IGHG (IgG heavy chain) in Sus scrofa

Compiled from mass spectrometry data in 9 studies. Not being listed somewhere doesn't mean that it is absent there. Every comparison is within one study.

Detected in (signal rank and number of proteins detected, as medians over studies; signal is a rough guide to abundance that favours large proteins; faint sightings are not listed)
- pituitary gland [rank 13 of 6400 (1 study)]
- oocytes [rank 65 of 1700 (1 study)]
- artery [rank 87 of 2100 (1 study)]
- small intestine submucosa [rank 120 of 1300 (1 study)]
- vocal fold [rank 140 of 1600 (1 study)]

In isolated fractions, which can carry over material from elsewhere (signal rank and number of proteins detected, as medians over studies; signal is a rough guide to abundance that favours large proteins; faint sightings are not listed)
- blood serum, depleted of abundant proteins [rank 5 of 390 (1 study)]
- artery, decellularized extracellular matrix [rank 81 of 2400 (1 study)]
- small intestine, extracellular matrix [rank 82 of 700 (1 study)]
- stomach, extracellular matrix [rank 77 of 560 (1 study)]
- seminal plasma, extracellular vesicles [rank 130 of 1500 (2 studies, 25 to 240)]

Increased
- 240 days vs 60 days of age [backfat of Ningxiang barrow pigs]: 1.6-fold (n=3)
- 360 days vs 60 days of age [backfat of Ningxiang barrow pigs]: 1.8-fold (n=3)